Sinapoyl malate

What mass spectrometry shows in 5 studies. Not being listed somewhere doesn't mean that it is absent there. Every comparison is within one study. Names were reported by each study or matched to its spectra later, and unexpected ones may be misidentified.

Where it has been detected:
whole plant (Arabidopsis thaliana) | 2 studies
mixed tissues (Carica papaya) | 1 study
plant tissue (Coptis chinensis) | 1 study
fruit (Eriobotrya japonica) | 1 study
mixed tissues (Ficus carica) | 1 study
leaf (Oryza sativa) | 1 study
several tissues (Raphanus sativus) | 1 study